**Ak4 Adenylate kinase 4, mitochondrial, Mus musculus (entries 1 to 165 of 331)**

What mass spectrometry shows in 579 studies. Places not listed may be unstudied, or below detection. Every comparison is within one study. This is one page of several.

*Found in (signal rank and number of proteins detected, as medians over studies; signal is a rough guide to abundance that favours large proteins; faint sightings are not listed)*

- oocytes and preimplantation embryos — no. 69 of 2600 (1 study)
- kidney tubules — no. 110 of 6100 (2 studies, 100 to 120)
- late 1-cell embryo — no. 130 of 5200 (2 studies, 120 to 130)
- late 2-cell embryo — no. 130 of 5200 (2 studies, 120 to 150)
- MII oocytes — no. 140 of 5200 (3 studies, 130 to 210)
- mini-oocytes — no. 150 of 6000 (1 study)
- blastocyst — no. 160 of 4200 (5 studies, 130 to 480)
- full-grown oocytes — no. 150 of 3200 (2 studies, 150 to 160)
- germinal vesicle oocytes — no. 200 of 3800 (2 studies, 160 to 240)
- oocytes — no. 160 of 2000 (8 studies, middle half 140 to 210)
- morula — no. 180 of 2400 (4 studies, 130 to 280)
- 8-cell embryo — no. 180 of 1900 (4 studies, 130 to 260)
- 1-cell embryo — no. 180 of 2000 (2 studies, 150 to 220)
- metaphase II oocytes — no. 170 of 1600 (1 study)
- 4-cell embryo — no. 170 of 1700 (4 studies, 130 to 260)
- 2-cell embryo — no. 200 of 1800 (2 studies, 160 to 240)
- kidney — no. 340 of 4800 (28 studies, middle half 250 to 490)
- somatosensory cortex — no. 94 of 250 (1 study)
- midbrain — no. 520 of 5100 (1 study)
- hepatocytes — no. 480 of 3900 (5 studies, 320 to 2300)
- right ventricle — no. 560 of 4800 (4 studies, 390 to 770)
- left ventricle — no. 570 of 4700 (6 studies, 350 to 710)
- hippocampal neurons — no. 830 of 7300 (2 studies, 590 to 1100)
- E0771 cells — no. 790 of 6000 (1 study)
- hippocampus — no. 680 of 4100 (47 studies, middle half 510 to 900)
- cerebellum — no. 630 of 3300 (10 studies, middle half 480 to 740)
- hypothalamus — no. 680 of 3900 (9 studies, middle half 520 to 1100)
- astrocytes — no. 900 of 6800 (2 studies, 530 to 1300)
- pancreatic cancer organoids — no. 800 of 5100 (1 study)
- glomerulus — no. 760 of 4200 (5 studies, 580 to 1400)
- heart — no. 720 of 3600 (33 studies, middle half 490 to 850)
- renal proximal tubule cells — no. 560 of 2000 (1 study)
- heart infarct border zone — no. 680 of 2900 (1 study)
- medial prefrontal cortex — no. 630 of 2400 (1 study)
- primary hepatocytes — no. 900 of 4900 (2 studies, 420 to 1400)
- kidney cortex — no. 540 of 1700 (2 studies, 350 to 730)
- right atrium — no. 960 of 5500 (2 studies, 560 to 1400)
- brain endothelial cells — no. 860 of 4300 (5 studies, 490 to 1200)
- EpH4 cells — no. 560 of 1800 (1 study)
- pulmonary artery smooth muscle cells — no. 630 of 2200 (1 study)
- Purkinje cells — no. 700 of 2600 (1 study)
- left atrium — no. 1000 of 5300 (2 studies, 570 to 1400)
- liver — no. 980 of 4800 (89 studies, middle half 810 to 1300)
- RAW264.7 cells — no. 1000 of 5100 (4 studies, 430 to 2500)
- hippocampal CA pyramidal cell layer — no. 880 of 3800 (1 study)
- forebrain — no. 1000 of 4700 (2 studies, 670 to 1300)
- Ba/F3 cells — no. 1000 of 4900 (3 studies, 610 to 1400)
- cultured hippocampal neurons — no. 980 of 4400 (1 study)
- spermatogonia — no. 1200 of 5900 (2 studies, 1100 to 1300)
- cardiomyocytes — no. 610 of 1600 (4 studies, 510 to 1100)
- gastruloids — no. 1100 of 5000 (1 study)
- frontal cortex — no. 830 of 2800 (2 studies, 760 to 900)
- brain — no. 1100 of 5000 (42 studies, middle half 820 to 1700)
- corpus callosum — no. 1200 of 5100 (2 studies)
- embryo — no. 1200 of 5400 (2 studies, 120 to 2300)
- heart left ventricle — no. 770 of 2200 (7 studies, 480 to 1700)
- cerebral cortex — no. 1200 of 5000 (13 studies, middle half 1000 to 1700)
- LM3 cells — no. 1300 of 5800 (1 study)
- pericytes — no. 1200 of 5000 (1 study)
- CGR8 cells — no. 1300 of 6000 (1 study)
- stomach — no. 1500 of 7700 (3 studies, 1200 to 1500)
- nucleus accumbens — no. 1000 of 3600 (2 studies, 1000 to 1100)
- retina — no. 1200 of 4500 (11 studies, middle half 1000 to 1900)
- gastric epithelial cells — no. 1200 of 4400 (1 study)
- hepatoma cells — no. 1600 of 8600 (1 study)
- BV-2 cells — no. 1400 of 6000 (5 studies, 560 to 3500)
- striatum — no. 1200 of 4700 (9 studies, middle half 1200 to 1900)
- cortex — no. 910 of 2500 (5 studies, 470 to 1400)
- pluripotent stem cells — no. 1500 of 7000 (1 study)
- neural retina — no. 1500 of 6200 (2 studies, 1100 to 1900)
- prefrontal cortex — no. 1400 of 5600 (4 studies, 1400 to 1800)
- kidney glomerulus — no. 1900 of 8800 (1 study)
- ventral tegmental area — no. 1200 of 3200 (1 study)
- cerebral microvessels — no. 1000 of 2300 (1 study)
- dentate gyrus — no. 1300 of 3800 (2 studies, 1200 to 1400)
- triceps brachii muscle — no. 950 of 2000 (1 study)
- embryonic stem cells — no. 1500 of 5000 (25 studies, middle half 950 to 2600)
- BMA3.1A7 cells — no. 1600 of 5500 (1 study)
- motor cortex — no. 1000 of 2100 (1 study)
- cortico-hippocampal neurons — no. 1400 of 3800 (1 study)
- intestinal organoids — no. 1500 of 4600 (3 studies, 1500 to 2900)
- abscess interface (Mus musculus with Staphylococcus aureus) — no. 1000 of 2200 (1 study)
- Pfa1 cells — no. 1400 of 4100 (1 study)
- spermatocytes — no. 1900 of 7000 (1 study)
- ML-1 cells — no. 1900 of 7000 (1 study)
- T cells — no. 2000 of 7400 (1 study)
- lung fibroblasts — no. 2000 of 7100 (1 study)
- γδT17 cells — no. 1800 of 6100 (1 study)
- thalamus — no. 2200 of 8800 (1 study)
- spinal cord — no. 1400 of 3400 (4 studies, 820 to 1900)
- NIH-3T3 cells — no. 1700 of 4900 (7 studies, 1100 to 2900)
- dentate gyrus granule cell layer — no. 1500 of 3700 (1 study)
- olfactory bulb — no. 1400 of 3200 (2 studies, 1100 to 1700)
- medial forebrain bundle — no. 960 of 1500 (1 study)
- tibialis anterior muscle — no. 1100 of 1900 (1 study)
- posterior presomitic mesoderm — no. 2200 of 7400 (1 study)
- kidney (Mus musculus with Mouse kidney parvovirus) — no. 1100 of 2100 (1 study)
- retinal progenitor cells — no. 1700 of 4700 (1 study)
- caudate putamen — no. 970 of 1500 (1 study)
- ventral mesencephalon — no. 970 of 1500 (1 study)
- neural stem cells — no. 2100 of 6500 (2 studies, 1800 to 2300)
- spinal cord stem cell cultures — no. 1800 of 4900 (1 study)
- lymph node T cells — no. 2200 of 7000 (1 study)
- immortalized bone marrow-derived macrophages — no. 1700 of 4400 (5 studies, 620 to 2500)
- type II pneumocytes — no. 1100 of 1600 (1 study)
- cytotoxic T cells — no. 2200 of 6700 (4 studies, 1600 to 3200)
- somites — no. 2400 of 7500 (1 study)
- anterior presomitic mesoderm — no. 2400 of 7500 (1 study)
- cardiac outflow tract — no. 2200 of 6200 (1 study)
- head — no. 2100 of 5800 (1 study)
- KP-1 cells — no. 1700 of 3600 (1 study)
- pancreas — no. 2500 of 7400 (2 studies, 2300 to 2600)
- Hepa 1-6 cells — no. 2600 of 7800 (1 study)
- CD4+ T cells — no. 2300 of 6100 (3 studies, 2000 to 2300)
- activated splenocytes — no. 2100 of 5000 (1 study)
- tendon — no. 1800 of 3600 (1 study)
- Th17 cells — no. 2000 of 4600 (2 studies, 1400 to 2700)
- embryonic cerebral cortex — no. 2400 of 6200 (2 studies, 1800 to 2900)
- mixed forebrain culture — no. 1700 of 3300 (1 study)
- Neuro-2a cells — no. 2600 of 7200 (2 studies, 1900 to 3300)
- mIMCD3 cells — no. 2200 of 5400 (1 study)
- gastrocnemius muscle — no. 1800 of 3400 (3 studies, 1200 to 3000)
- CD8+ T cells — no. 2500 of 6800 (9 studies, middle half 2400 to 3300)
- ovary — no. 2600 of 6900 (2 studies, 1900 to 3200)
- Pfa1 embryonic fibroblasts — no. 1600 of 2800 (1 study)
- intestinal epithelial cells — no. 2700 of 7300 (1 study)
- brown adipose tissue — no. 2400 of 6000 (3 studies, 2200 to 3500)
- muscle-tendon junction — no. 1900 of 3400 (1 study)
- IMG microglial cells — no. 2800 of 7700 (2 studies)
- cortical neurons — no. 2500 of 5800 (6 studies, 1500 to 3600)
- immortalized macrophages — no. 1900 of 3400 (2 studies, 1300 to 2500)
- skeletal muscle — no. 2000 of 3700 (7 studies, 710 to 3300)
- rectus femoris muscle — no. 1700 of 2700 (1 study)
- MIN6 cells — no. 1800 of 3000 (1 study)
- hippocampal graft (Homo sapiens with Mus musculus) — no. 3000 of 7600 (1 study)
- B16 cells — no. 2600 of 5600 (1 study)
- KPK cells — no. 2100 of 3700 (1 study)
- lung tumor — no. 2600 of 5500 (1 study)
- colon epithelial cells — no. 2900 of 6800 (3 studies, 2200 to 3000)
- LLC cells — no. 2600 of 5500 (1 study)
- fibroblasts — no. 3200 of 7900 (1 study)
- quadriceps muscle — no. 2500 of 4700 (2 studies, 2200 to 2700)
- alveolar type 2 cells — no. 2200 of 3700 (1 study)
- Th2 cells — no. 3100 of 7200 (2 studies, 1800 to 4400)
- intestine — no. 3300 of 7800 (2 studies, 3000 to 3500)
- bone marrow-derived macrophages — no. 3000 of 6400 (4 studies, 2200 to 4500)
- forepaw — no. 2200 of 3500 (1 study)
- glomeruli — no. 3800 of 9700 (1 study)
- jejunum — no. 3200 of 6700 (2 studies, 2000 to 4500)
- sperm — no. 2700 of 4600 (2 studies, 2200 to 3200)
- epididymal white adipose tissue — no. 2700 of 4400 (1 study)
- soleus muscle — no. 2900 of 5100 (2 studies, 2100 to 3600)
- C2C12 myotubes — no. 3000 of 5400 (2 studies, 2200 to 3700)
- spinal cord neural stem cells — no. 3000 of 5400 (1 study)
- intestinal crypts — no. 2600 of 4100 (1 study)
- macrophages — no. 3000 of 5500 (2 studies, 3000 to 3100)
- round spermatids — no. 3500 of 7000 (1 study)
- cortical cultures — no. 2700 of 4200 (1 study)
- embryonic fibroblasts — no. 3500 of 6700 (11 studies, middle half 2400 to 4000)
- liver sinusoidal endothelial cells — no. 3500 of 6500 (1 study)
- cortical cultures (Mus musculus with Human alphaherpesvirus 1) — no. 2800 of 4100 (1 study)
- podocytes — no. 3800 of 7400 (1 study)
- microglia — no. 3600 of 6300 (3 studies, 2600 to 4800)
- B16-F10 cells — no. 3900 of 7400 (1 study)
- lung adenocarcinoma cells — no. 3400 of 5500 (1 study)